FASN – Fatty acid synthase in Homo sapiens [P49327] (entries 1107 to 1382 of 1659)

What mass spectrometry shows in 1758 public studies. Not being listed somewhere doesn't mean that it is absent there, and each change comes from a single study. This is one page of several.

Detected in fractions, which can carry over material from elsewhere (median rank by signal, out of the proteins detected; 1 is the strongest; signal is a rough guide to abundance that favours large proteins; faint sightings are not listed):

U2OS cells, nucleus: rank 210 of 3100 (1 study)
liver, RIPA-soluble fraction: rank 180 of 2200 (1 study)
HEK293T cells, mitoribosomes: rank 93 of 580 (1 study)
HEK293 cells, exported nanoparticle-condensate complexes: rank 200 of 2500 (1 study)
engineered vascular tissue, ECM-enriched extract (guanidine): rank 360 of 7800 (1 study)
KE-37 cells, centrosomes: rank 220 of 3000 (1 study)
lung adenocarcinoma cell lines, membranes: rank 190 of 2200 (1 study)
AGS cells, extracellular vesicles: rank 160 of 1400 (1 study)
breast cancer bone metastatic cells, Dact1 condensates: rank 140 of 1100 (1 study)
apoptotic bodies, extracellular vesicles: rank 200 of 2200 (1 study)
HL-60 cells, SMA-resistant membranes: rank 160 of 1400 (1 study)
retina, lysis buffer extract: rank 280 of 4400 (1 study)
A549 cells, culture medium: rank 230 of 2900 (2 studies, 110 to 350)
SUP-B15 cells, cell surface: rank 210 of 2300 (1 study)
OMM2.5 cells, extracellular vesicles: rank 170 of 1600 (1 study)
A549 cells, cytosol: rank 67 of 240 (1 study)
HEK293 cells, extracellular vesicles: rank 120 of 770 (1 study)
N/TERT keratinocytes, cell surface: rank 230 of 2800 (1 study)
U2OS cells, microtubule-enriched residue: rank 230 of 2800 (1 study)
ARH-77 cells, cell surface: rank 220 of 2500 (1 study)
tumoroids, culture medium: rank 120 of 760 (1 study)
HUVEC, culture medium: rank 250 of 3100 (1 study)
A549 cells, cytosol (Homo sapiens with Influenza A virus): rank 69 of 240 (1 study)
HCC4006 cells, culture medium: rank 130 of 850 (1 study)
MDA-MB-231 cells, nucleus: rank 300 of 4600 (1 study)
HS-5 cells, culture medium: rank 200 of 1900 (1 study)
HaCaT cells, cell surface: rank 150 of 1100 (1 study)
HCC4018 cells, culture medium: rank 180 of 1500 (1 study)
MCF-12F cells, mitochondria: rank 210 of 2100 (1 study)
skin fibroblasts, extracellular vesicles: rank 110 of 520 (1 study)
IMR-5 cells, plasma membrane: rank 320 of 4500 (1 study)
MDA-MB-231 cells, cytosol: rank 310 of 4200 (1 study)
AC16 cells, extracellular vesicles: rank 220 of 2000 (1 study)
NGP cells, plasma membrane: rank 360 of 5500 (1 study)
gastric mucus, mucus: rank 150 of 970 (1 study)
MDS-L cells, nucleus: rank 240 of 2400 (1 study)
ASC52telo cells, extracellular vesicles: rank 310 of 3700 (1 study)
frontal cortex, sarkosyl-insoluble fraction: rank 190 of 1400 (2 studies, 73 to 310)
BV-173 cells, cell surface: rank 250 of 2500 (1 study)
endothelial cells, soluble fraction: rank 120 of 530 (1 study)
SK-OV-3 cells, extracellular vesicles: rank 170 of 1200 (1 study)
CD8+ T cells, extracellular vesicles: rank 120 of 580 (1 study)
liver, S9 fraction: rank 150 of 850 (1 study)
EBV B lymphoblastoid cells, cell surface: rank 270 of 2700 (1 study)
MDA-MB-231 cells, exosomes: rank 120 of 530 (1 study)
HD-MB03 cells, nucleus: rank 240 of 2200 (1 study)
frontal cortex, high-speed pellet: rank 170 of 1100 (1 study)
16HBE14o- cells, microvesicles: rank 320 of 3800 (1 study)
MCF10A cells, extracellular vesicles: rank 200 of 1300 (2 studies, 180 to 210)
bronchial epithelial cells, apical secretome: rank 120 of 500 (1 study)
SK-N-BE(2)-C cells, plasma membrane: rank 390 of 4900 (1 study)
substantia nigra pars compacta, neuromelanin granules: rank 190 of 1200 (1 study)
iPSC-derived cardiac fibroblast matrix, decellularized extracellular matrix: rank 430 of 5700 (1 study)
adipocytes, extracellular vesicles: rank 170 of 920 (1 study)
MDA-MB-231 cells, cell surface: rank 120 of 450 (1 study)
NCCIT cells, membranes: rank 340 of 3400 (1 study)
brain, sarkosyl-insoluble fraction: rank 290 of 2500 (1 study)
PANC-1 cells, cell surface: rank 220 of 1400 (1 study)
HIPEC cells, extracellular vesicles (Homo sapiens with Human betaherpesvirus 5): rank 280 of 2300 (1 study)
Kelly cells, plasma membrane: rank 340 of 3400 (1 study)
placenta, extracellular matrix: rank 200 of 1100 (1 study)
KBM-7 cells, chromatin: rank 340 of 3200 (1 study)
THP-1 cells, cell surface: rank 140 of 540 (1 study)
REH cells, cell surface: rank 290 of 2300 (1 study)
SEM cells, cell surface: rank 290 of 2400 (1 study)
urine, extracellular vesicles: rank 220 of 1300 (2 studies, 210 to 230)
PC-3 cells, membranes: rank 410 of 4600 (1 study)
regulatory T cells, extracellular vesicles: rank 180 of 840 (1 study)
MCF7 cells, nucleus: rank 190 of 980 (1 study)
MHCC97L cells, culture medium: rank 210 of 1100 (1 study)
MM.1S cells, cell surface: rank 340 of 2900 (1 study)
RL95-2 cells, extracellular vesicles: rank 240 of 1400 (1 study)
TOM-1 cells, cell surface: rank 310 of 2300 (1 study)
16HBE14o- cells, microvesicles (Homo sapiens with Mycobacteroides abscessus): rank 430 of 4500 (1 study)
C91/PL cells, virions (Homo sapiens with Human T-lymphotropic virus 1): rank 290 of 2100 (1 study)
liver, mitochondria: rank 140 of 480 (1 study)
primary hepatocytes, culture medium: rank 190 of 870 (1 study)
H1299 cells, extracellular vesicles: rank 170 of 640 (1 study)
BEL-1 cells, cell surface: rank 320 of 2300 (1 study)
BEAS-2B cells, nucleus: rank 400 of 3600 (1 study)
HCC4011 cells, culture medium: rank 200 of 850 (1 study)
BxPC-3 cells, culture medium: rank 340 of 2600 (1 study)
liver, RIPA-insoluble fraction: rank 260 of 1600 (1 study)
KOPN-8 cells, cell surface: rank 310 of 2100 (1 study)
middle frontal gyrus, membranes: rank 280 of 1700 (1 study)
neuroblastoma xenograft, plasma membrane: rank 450 of 4300 (1 study)
Jurkat cells, nucleus: rank 300 of 1900 (1 study)
parietal cortex, extracellular matrix: rank 170 of 590 (1 study)
dermal fibroblasts, extracellular matrix: rank 260 of 1400 (1 study)
HIPEC cells, extracellular vesicles: rank 340 of 2200 (1 study)
frontal cortex, extracellular matrix: rank 220 of 900 (1 study)
spinal cord, insoluble fraction: rank 190 of 690 (1 study)
AsPC-1 cells, culture medium: rank 260 of 1300 (1 study)
rhabdomyosarcoma cells, membranes: rank 490 of 4500 (1 study)
monocyte-derived macrophages, culture medium: rank 230 of 930 (1 study)
A3.01 cells, extracellular vesicles: rank 210 of 770 (1 study)
retina, RIPA buffer extract: rank 520 of 4600 (1 study)
MRC-5 cells, extracellular vesicles: rank 230 of 860 (2 studies, 210 to 260)
U2OS cells, mitochondria-enriched membranes: rank 500 of 3900 (1 study)
dental pulp stem cells, culture medium: rank 390 of 2300 (1 study)
SW480 cells, culture medium: rank 490 of 3700 (2 studies, 75 to 910)
cancer-associated myofibroblasts, culture medium: rank 260 of 1000 (1 study)
NBL-S cells, plasma membrane: rank 570 of 4800 (1 study)
THP-1 macrophages, culture medium: rank 290 of 1200 (1 study)
blood plasma, depleted of abundant proteins: rank 460 of 3100 (2 studies, 86 to 840)
RPE1 cells, DNA-protein cross-links: rank 390 of 2200 (1 study)
SH-SY5Y cells, plasma membrane: rank 570 of 4600 (1 study)
RPE1 cells, chromatin: rank 580 of 4600 (1 study)
red blood cells, membranes: rank 290 of 1100 (1 study)
IMR-90 cells, soluble fraction: rank 730 of 7100 (1 study)
HAP1 cells, mitochondria: rank 460 of 2700 (1 study)
prefrontal cortex, large extracellular vesicles: rank 280 of 1100 (1 study)
RPE-1 cells, cell-derived extracellular matrix: rank 310 of 1200 (1 study)
glioblastoma cells, mitochondria-associated membranes: rank 770 of 7500 (1 study)
platelets, secretome: rank 390 of 1900 (1 study)
Huh7 cells, nucleus: rank 610 of 4200 (1 study)
IMR-90 cells, lysosomes: rank 340 of 1300 (1 study)
NLF cells, plasma membrane: rank 640 of 4300 (1 study)
U2OS cells, mitochondrial membranes: rank 580 of 3600 (1 study)
K562 cells, mitochondria: rank 540 of 3100 (1 study)
SK-N-AS cells, plasma membrane: rank 660 of 4400 (1 study)
SU-DHL-5 cells, chromatin: rank 600 of 3400 (1 study)
HEK293 cells, nucleoplasm: rank 630 of 3700 (2 studies, 600 to 670)
neuroblastoma tumoroids, culture medium: rank 360 of 1200 (1 study)
appendix, lysosome-enriched fraction: rank 490 of 2100 (1 study)
induced pluripotent stem cells, mitochondria-enriched membranes: rank 630 of 3300 (1 study)
THP-1 macrophages, lipid droplets: rank 430 of 1600 (1 study)
HEK293 cells, polysome fractions 9-10: rank 590 of 2900 (1 study)
hippocampus, lysis buffer extract: rank 720 of 4300 (1 study)
lung, soluble fraction: rank 540 of 2300 (1 study)
HEK293F cells, nucleus: rank 830 of 5100 (1 study)
brain microvessels, microvessels: rank 470 of 1600 (1 study)
umbilical vein endothelial cells, mitochondria: rank 640 of 2900 (1 study)
colorectal cancer organoids, culture medium: rank 730 of 3700 (1 study)
blood plasma, extracellular vesicles: rank 640 of 2700 (2 studies, 440 to 840)
cerebral cortex, microvessels: rank 1000 of 6100 (1 study)
DOK cells, migrasomes: rank 670 of 2300 (1 study)
MRC-5 cells, membranes: rank 750 of 2800 (1 study)
SHEP21N cells, membranes: rank 830 of 3200 (1 study)
hippocampus, RIPA buffer extract: rank 950 of 4200 (1 study)
MDA-MB-231 cells, membranes: rank 970 of 4300 (1 study)
fibroblasts, mitochondria-enriched membranes: rank 840 of 3100 (1 study)
HEK293T cells, mitochondria: rank 800 of 2800 (1 study)
Caco-2 cells, membranes: rank 780 of 2600 (1 study)
HEK293 cells, chromatin: rank 1100 of 4500 (1 study)
HEK293F cells, microsomes: rank 1000 of 3500 (1 study)
foreskin fibroblasts, nucleus: rank 1300 of 4500 (1 study)

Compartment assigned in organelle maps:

cytosol: U2OS cells, HFFF2 cells, HEK293 cells, THP-1 cells, iNeurons, iPSC-CMs, CFBE41o- cells, A549 cells
dense cytosol: MRC-5 cells, fibroblasts
cytoplasm: MRC-5 cells, fibroblasts

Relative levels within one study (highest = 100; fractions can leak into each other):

pleura cancer cell lines 100, breast cancer cell lines 79, biliary tract cancer cell lines 66, skin cancer cell lines 64, down to endometrium cancer cell lines 36
PC-3 cells 100, RERF-LC-KJ cells 66, ABC-1 cells 24
SK-BR-3 cells 100, LCC2 cells 42, MCF7 cells 26, HCC1954 cells 22, down to BT-549 cells 17
HCC1419 cells 100, T47D cells 25, MCF7 cells 21, SUM149PT cells 15, down to MDA-MB-157 cells 13
induced pluripotent stem cells 100, neural progenitor cells 75, cortical neurons 45
liver sinusoidal endothelial cells 100, hepatocytes 78, hepatic stellate cells 34, Kupffer cells 9
induced pluripotent stem cells 100, embryoid bodies 69, foreskin fibroblasts 36
induced pluripotent stem cells 100, HT-29 cells 59, RKO cells 53
embryonic stem cells 100, embryoid bodies 63, foreskin fibroblasts 47
embryonic stem cells 100, embryoid bodies 65, foreskin fibroblasts 44
ACHN cells 100, Caki-1 cells 61, A-498 cells 58, Caki-2 cells 42, down to ECRF24 cells 29
RS4;11 cells cell surface 100, SUP-B15 cells cell surface 63, REH cells cell surface 51, EBV B lymphoblastoid cells cell surface 49, down to BEL-1 cells cell surface 35
THP-1 cells 100, SET-2 cells 93, Mono-Mac-6 cells 93, MM6 cells 92, down to MM1 cells 30
SH-4 cells 100, SK-MEL-1 cells 89, SK-MEL-3 cells 71, A375 cells 35, down to RPMI-7951 cells 21
PL45 cells 100, MIA PaCa-2 cells 80, Hs 766T cells 74, AsPC-1 cells 27
foreskin fibroblasts 100, embryonic stem cells 50, 2102Ep cells 45
lung alveoli 100, mature scar 25, fibroblastic foci 25
SK-BR-3 cells membranes 100, PNT2 cells membranes 21, Caco-2 cells membranes 4
NUGC cells 100, MKN cells 57, HFE cells 29
SK-N-AS cells 100, HEK293T cells 63, CAL-33 cells 61, Jurkat cells 16
adipocytes 100, white adipose tissue 55, stromal vascular fraction 3
HCT116 cells 100, U2OS cells 67, HEK293T cells 60, RPE1 cells 34
Huh7 cells 100, Hep3B cells 61, PLC/PRF/5 cells 55, HepG2 cells 50, down to SNU-387 cells 13
MCF7 cells 100, A431 cells 78, SK-MEL-147 cells 42, LPS141 cells 33, down to NCI-H2030 cells 21
Panc 10.05 cells 100, HPAC cells 90, SW1990 cells 61, MIA PaCa-2 cells 60, down to AsPC-1 cells 31
HepG2 cells 100, A549 cells 70, GAMG cells 54, K562 cells 48, down to Jurkat cells 5
Huh7 cells 100, Hep3B cells 61, PLC/PRF/5 cells 54, HepG2 cells 50, down to SNU-387 cells 12
NCI-H1437 cells culture medium 100, NCI-H1975 cells culture medium 52, NCI-H23 cells culture medium 22
astrocytes 100, GIN31 cells 38, GIN8 cells 32, GIN28 cells 31
PANC-1 cells 100, PANC-1 and stellate cell co-culture 71, pancreatic stellate cells 4
NIH:OVCAR-3 cells 100, JHOC-5 cells 79, CaOV3 cells 77, A2780 cells 67, down to KURAMOCHI cells 20
gastric tumor tissue 100, gastric tumor stroma 50, gastric tumor tissue immune cells 34
fractions of neural stem cells: cytosol 100, whole 91, nucleus 23
fractions of DiFi cells: extracellular vesicles 100
T47D cells mitochondria 100, MDA-MB-231 cells mitochondria 36, MCF-12F cells mitochondria 14
MCF10A cells 100, MDA-MB-231 cells 44, BT-549 cells 29
distal colon 100, proximal colon 77, terminal ileum 29
fractions of MDA-MB-231 cells: small extracellular vesicles 100, blebbisomes 41, large extracellular vesicles 23, motile vesicles 22

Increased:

human 1BR3-hTERT immortalized fibroblasts; 6 Gy irradiation (48 h) vs untreated, in PBRM1 knockout cells: 1.3× (n=2)
human 22Rv1 prostate cancer cells vs human RWPE-1 benign prostate epithelial cells; 22Rv1 prostate cancer cells vs benign RWPE-1 cells, both in MEM: 2.8× (n=3)
adrenal gland tissue from children; adrenocortical tumour vs normal adrenal tissue: 2.2× (n=32)
extracellular vesicles isolated from human amniotic fluid; term vs second trimester gestation: 1.7× (n=6)
primary B cells isolated from human peripheral blood and cultured; EBV infection (2 days) vs uninfected: 6× (n=3)
primary B cells isolated from human peripheral blood and cultured; EBV infection (4 days) vs uninfected: 7.4× (n=3)
primary B cells isolated from human peripheral blood and cultured; EBV infection (7 days) vs uninfected: 6.2× (n=3)
primary B cells isolated from human peripheral blood and cultured; EBV infection (14 days) vs uninfected: 5.8× (n=3)
primary B cells isolated from human peripheral blood and cultured; EBV infection (28 days) vs uninfected: 4.6× (n=3)
purified blood neutrophil granulocytes from humans; leukocyte adhesion deficiency vs healthy: 2.2× (n=3)
human bone marrow-derived mesenchymal stromal cells expanded in culture; adipogenic differentiation (14 days) vs undifferentiated: 5.9× (n=5)
surgically resected breast tissue from patients with triple-negative breast cancer; triple-negative breast tumor vs matched adjacent non-tumor tissue: 2.6× (n=9)
human BT474 breast cancer cells; 20 µM E2 vs untreated: 3× (n=4)
human Caki-1 clear cell renal carcinoma cells; ERRα shRNA knockdown vs control shRNA: 1.7× (n=3)
human Calu-3 cells; SARS-CoV-2 infection (24 h) vs mock: 2.2× (n=3)
human CD4+ T cells isolated from peripheral blood; anti-CD3/CD28 activation (12 h) vs unstimulated: 7.1× (n=3)
human CD8+ T cells isolated from peripheral blood; anti-CD3/CD28 activation with IL-2 (12 h) vs unstimulated: 14× (n=3)
human CD8+ T cells isolated from peripheral blood; anti-CD3/CD28 activation with IL-2 (24 h) vs unstimulated: 34× (n=3)
primary human intrahepatic cholangiocytes grown in culture; 1 µM Compound X (18 h) vs DMSO vehicle: 1.9× (n=3)
primary human intrahepatic cholangiocytes grown in culture; 3 µM Compound X (18 h) vs DMSO vehicle: 2× (n=3)
primary chronic lymphocytic leukemia B cells from peripheral blood of patients, cultured ex vivo; 24 h after BCR stimulation vs before stimulation: 1.9× (n=6)
primary chronic lymphocytic leukemia B cells from peripheral blood of patients, cultured ex vivo; 48 h after BCR stimulation vs before stimulation: 4.6× (n=6)
primary chronic lymphocytic leukemia B cells from peripheral blood of patients, cultured ex vivo; 96 h after BCR stimulation vs before stimulation: 20× (n=6)
colorectal adenocarcinoma tissue of colorectal cancer patients vs colonic mucosa of colorectal cancer patients; colorectal adenocarcinoma vs matched benign colonic mucosa: 2.5× (n=15)
primary human coronary artery endothelial cells cultured for 7 days; 1% O2 vs 20% O2 for 7 days: 2.6× (n=5)
human CRL-1620 brain cancer cells; Plasmax vs EMEM culture medium: 1.6× (n=3)
normal human dermal fibroblasts cultured in vitro; conversion into adipocyte-like cells vs non-converted fibroblasts: 1.7× (n=6)
adipocytes differentiated in culture from stromal vascular fraction cells of human subcutaneous adipose tissue; rosiglitazone vs solvent control: 50× (n=7)
pan-cytokeratin-positive keratinocytes laser-microdissected from FFPE skin biopsies of people; toxic epidermal necrolysis vs healthy skin: 1.9× (n=5)
secretome of human fallopian tube secretory epithelial cells expanded in culture from tubal tissue; 5 µM clomiphene citrate (24 h) vs untreated: 1.8× (n=3)
culture medium of human HaCaT keratinocytes; V8 protease (24 h) vs vehicle control: 3.3× (n=5)
human Hap1 cells; chloroquine vs untreated, both DDI2 knockout: 1.4× (n=2)
human HCT116 cells with auxin-inducible degron-tagged UPF1; auxin-induced UPF1 depletion (24 h) vs DMSO: 1.7× (n=4)
human HCT116 colorectal cancer cells; CSC-enriched spheroids in serum-free 3D culture vs adherent parental cells in serum-containing medium: 1.7× (n=3)
human HEK293 cells; MFN2-FLAG re-expression vs MFN2 knockout: 1.6× (n=5)
human HEK293T cells; MG132 vs DMSO in cysteine-free medium: 3.1× (n=4)
human HEK293T cells; MLN4924 vs DMSO in cysteine-free medium: 1.7× (n=4)
3D spheroids of primary human hepatocytes; serum-free substitute vs fetal bovine serum at seeding, 2 weeks culture: 1.6× (n=4)
3D spheroids of primary human hepatocytes; serum-free substitute vs fetal bovine serum at seeding, 3 weeks culture: 1.7× (n=4)
polysomes isolated from human Huh7 cells; poliovirus (4 h) vs mock: 2.2× (n=3)
proliferative early-passage human IMR90 lung fibroblasts; serum starvation (0.01% FBS, 1 day) vs complete medium: 2.9× (n=3)
human induced pluripotent stem cells 201B7 vs human dermal fibroblasts HDF1388 in culture; iPSC 201B7 vs parental dermal fibroblasts: 2.8× (n=3)
laser-microdissected inner epidermis (excluding stratum corneum) of human skin biopsies; lesional vs non-lesional skin of psoriasis patients: 1.9× (n=8)
laser-microdissected inner epidermis (excluding stratum corneum) of human skin biopsies; lesional psoriasis skin vs healthy control skin: 1.6× (n=8)
intestinal biopsies (ileum or colon) from newly diagnosed, treatment-naive patients and healthy controls; Crohn's disease vs healthy control: 1.6× (n=67)
human K562 leukemia cells; CDS2 knockout vs control sgRNA: 2.2× (n=4)
lysosomes isolated by Lyso-IP from human K562 CRISPRi cells (total lysosomal extract); ATP6V1E1 knockdown vs non-targeting control: 2.4× (n=3)
human KGN granulosa tumor cells; 50 µM forskolin (24 h) vs ethanol solvent control: 1.6× (n=3)
kidney organoids differentiated from human induced pluripotent stem cells; day 34 vs day 22 of differentiation: 1.8× (n=3)
immortalized human KM155C25 skeletal muscle satellite cells; differentiation day 3 (72 h) vs proliferating myoblasts (day -1): 1.5× (n=3)
immortalized human KM155C25 skeletal muscle satellite cells; differentiation day 4 (96 h) vs proliferating myoblasts (day -1): 2.1× (n=3)
fresh-frozen tumour tissue from patients with liver or bile duct cancers; hepatocellular carcinoma vs intrahepatic cholangiocarcinoma on normal liver: 20× (n=6)
human LNCaP prostate cancer cells vs human RWPE-1 benign prostate epithelial cells; LNCaP prostate cancer cells vs benign RWPE-1 cells, both in MEM: 1.8× (n=3)
human LNCaP cells grown in charcoal-stripped serum medium; 10 nM R1881 vs ethanol vehicle: 2.9× (n=3)
laser-microdissected cells from FFPE lymph node tissue of a patient with composite lymphoma; classical Hodgkin lymphoma cells vs small lymphocytic lymphoma cells: 5.2× (n=4, technical repeats)
monocyte-derived myeloid cells from healthy human blood donors vs monocytes from healthy human blood donors; M1 macrophages vs monocytes: 2× (n=3)
monocyte-derived myeloid cells from healthy human blood donors vs monocytes from healthy human blood donors; M2 macrophages vs monocytes: 2.4× (n=3)
human MCF-7 breast cancer cells FACS-sorted from 3D spheroids; co-culture with neural progenitor cells vs spheroids alone: 1.5× (n=4)
human MCF7 breast cancer cells; long-term estrogen-deprived (LTED) vs parental, both serum-starved and unstimulated: 2.3× (n=3)
human MCF7 breast cancer cells; long-term estrogen-deprived (LTED) cells in their own estrogen-free medium vs parental cells in normal medium: 3× (n=3)
human MCF7 breast cancer cells; long-term estrogen deprivation vs parental regular medium: 3.1× (n=3)
human MDA-MB-231 breast cancer cells; palbociclib (7 days) vs DMSO, in serum-containing medium: 2.2× (n=2)
human MDA-MB-231 breast cancer cells; palbociclib (7 days) vs DMSO, serum-free medium for the last 24 h: 1.8× (n=3)
serum-free culture medium of human MDA-MB-231 breast cancer cells; palbociclib (7 days) vs DMSO: 1.7× (n=3)
human MUTZ-3-derived dendritic-like cells; POEA (24 h) vs water: 1.7× (n=3)
primary human myotubes differentiated in culture from skeletal muscle myoblasts in serum-free medium; day 10 vs day 1 of differentiation, without IGF1: 1.7× (n=4)
human NCI-H2030 lung cancer cells; CDS2 knockout vs control sgRNA: 2.5× (n=4)
cytosol of neutrophils from human blood; neutrophils from G-CSF-treated donors vs healthy donors: 9.7× (n=3)
human OE33 oesophageal adenocarcinoma cells; radioresistant OE33R vs parental radiosensitive OE33P: 2× (n=4)
human OMM2.5 uveal melanoma cells expressing Cas9 with a doxycycline-inducible CDS2 sgRNA; doxycycline-induced CDS2 knockout vs DMSO vehicle: 1.8× (n=3)
formalin-fixed paraffin-embedded pancreas tissue from people; acinar cell carcinoma vs normal: 2.3× (n=9)
formalin-fixed paraffin-embedded pancreas tissue from people; pancreatoblastoma vs normal: 3.8× (n=9)
formalin-fixed paraffin-embedded pancreas tissue from people; pancreatic ductal adenocarcinoma vs normal: 2.8× (n=9)
human pancreatic ductal adenocarcinoma cells; JWJ-01-306 (3 days) vs DMSO: 1.6× (n=3)
human pancreatic ductal adenocarcinoma cells; sotorasib plus JWJ-01-306 vs sotorasib alone (3 days): 2× (n=3)
human pancreatic ductal adenocarcinoma cells; JWJ-01-306 (5 days) vs DMSO: 3× (n=3)
human pancreatic ductal adenocarcinoma cells; sotorasib plus JWJ-01-306 vs sotorasib alone (5 days): 3.6× (n=3)
pancreatic cells differentiated in vitro from human embryonic stem cell line HUES8; day 59 duct-like organoids vs day 13 pancreatic progenitors: 1.8× (n=3)
prostate tissue from men after radical prostatectomy; prostate cancer (all five grades pooled) vs benign prostatic hyperplasia: 11× (n=5)
human induced pluripotent stem cell-derived retinal pigment epithelium monolayers; 48 h after enzymatic dissociation vs undissociated monolayer: 1.7× (n=3)
human RPE1 cells arrested in G1 with palbociclib; palbociclib alone (enlarged) vs palbociclib plus Torin1 for 6 days: 2.4× (n=3)
human RPE1 cells arrested in G1 with palbociclib; enlarged cells vs contact-inhibited cells, both in palbociclib for 6 days: 1.7× (n=3)
human SH-SY5Y neuroblastoma cells; 3% FBS vs 10% FBS, both with retinoic acid for 6 days: 1.8× (n=3)
full-thickness skin biopsies from leg wounds of healthy older adults; 2 days after wounding vs 1 day after wounding: 1.9× (n=14)
human SK-MEL-2 melanoma cells; CDS2 knockout vs control sgRNA: 2.2× (n=4)
culture supernatant of human THP-1 cells; TNF plus cycloheximide (24 h) vs before treatment: 2× (n=4)
urine of people in living kidney transplantation; recipients 4 weeks after transplantation vs donors before transplantation: 1.8× (n=23)
human VCaP prostate cancer cells after 2 days in hormone-deprived medium; 1 nM R1881 for 14 h vs DMSO: 1.8× (n=3)